## Homo sapiens PKD1 – Polycystin-1 [P98161]

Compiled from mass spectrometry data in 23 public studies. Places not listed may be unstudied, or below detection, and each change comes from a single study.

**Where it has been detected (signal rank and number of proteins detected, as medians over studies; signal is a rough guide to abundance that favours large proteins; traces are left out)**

NP/inner annulus fibrosus — no. 310 of 990 (1 study)
hTERT RPE-1 cells — no. 1500 of 3800 (1 study)
urine — no. 1100 of 1900 (2 studies, 720 to 1500)
U-87 MG cells — no. 2500 of 7400 (1 study)
lentoid bodies — no. 3100 of 8700 (1 study)
2-cell embryo — no. 2600 of 6100 (1 study)
WaGa cells (Homo sapiens with Merkel cell polyomavirus) — no. 2400 of 4200 (1 study)
germinal vesicle oocytes — no. 2900 of 6000 (1 study)
skin fibroblasts — no. 2300 of 3500 (1 study)
A549-ACE2 cells (Homo sapiens with Severe acute respiratory syndrome coronavirus 2) — no. 2900 of 5700 (1 study)
temporal lobe — no. 2400 of 3800 (1 study)
RKO cells — no. 3500 of 7400 (1 study)
SKOV3-IP1 cells — no. 3200 of 6300 (1 study)
A549-ACE2 cells (Homo sapiens with Severe acute respiratory syndrome-related coronavirus) — no. 3200 of 5700 (1 study)
HaCaT cells — no. 4200 of 8400 (1 study)
A549 cells — no. 3900 of 7200 (2 studies, 3700 to 4200)
HCT116 cells — no. 4300 of 8300 (1 study)
SH-SY5Y cells — no. 4700 of 8700 (1 study)
Mast97 cells — no. 4700 of 8700 (1 study)
glioblastoma — no. 4700 of 8300 (2 studies, 2500 to 6800)
HEK293 cells — no. 4800 of 8600 (2 studies, 4000 to 5600)
MCF7 cells — no. 4800 of 8300 (1 study)
KCNR cells — no. 4900 of 8700 (1 study)
MAST109 cells — no. 5000 of 8700 (1 study)
valve interstitial cells — no. 5000 of 7600 (1 study)

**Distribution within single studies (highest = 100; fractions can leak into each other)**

SK-MEL-3 cells 100, G-361 cells 87, SH-4 cells 73, RPMI-7951 cells 68, down to A375 cells 37

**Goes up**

human cerebral organoids derived from stem cells; day 43 vs day 0 of differentiation: 1.6-fold (n=4)
human cerebral organoids derived from stem cells; day 70 vs day 0 of differentiation: 2.5-fold (n=4)
human cerebral organoids derived from stem cells; day 120 vs day 0 of differentiation: 2.5-fold (n=4)

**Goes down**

human SKOV3-IP1 ovarian cancer cells; 500 nM decitabine vs untreated: 2.6-fold (n=3)

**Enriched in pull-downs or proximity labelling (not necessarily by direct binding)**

proximity-labelled proteins in human Flp-In T-REx 293 UPF3B knockout cells; TurboID-UPF3B wild type vs TurboID control: quantified only in UPF3B wild type (n=3)

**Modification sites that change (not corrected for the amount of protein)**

S3523 phosphorylation (P98161): human ML-1 cells; 10% serum (10 min) vs untreated: 1.8-fold higher (n=4)